**Glycine max LOC100780529 (Transmembrane 9 superfamily member)**

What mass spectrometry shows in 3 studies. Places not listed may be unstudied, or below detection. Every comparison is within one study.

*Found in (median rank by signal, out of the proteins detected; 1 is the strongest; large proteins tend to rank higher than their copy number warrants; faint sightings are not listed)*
• root | no. 590 of 5500 (1 study)
• radicle | no. 1300 of 3100 (1 study)
• leaf | no. 3900 of 7200 (1 study)